## Bordetella pertussis apaG – Protein ApaG [Q7VU61]

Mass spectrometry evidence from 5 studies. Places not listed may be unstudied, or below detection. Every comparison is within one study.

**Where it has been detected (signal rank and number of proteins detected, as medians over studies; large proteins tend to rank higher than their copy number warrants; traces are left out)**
* cultured cells: no. 560 of 1900 (2 studies, 300 to 820)

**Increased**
* JN1 rplN 5'-UTR mutant vs wild type — Bordetella pertussis Tohama I bacterial cells grown in Stainer-Scholte medium — 1.9x (n=3)
* 18 h 45 min vs 12 h of batch culture — Bordetella pertussis Tohama I cells from batch bioreactor cultures in chemically defined Stainer-Scholte-derived medium — 1.6x (n=3)

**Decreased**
* hfq deletion vs wild type, both in iron-replete medium — Bordetella pertussis Tohama I cultured in Steiner-Scholte medium — quantified only in WT iron-replete (n=4)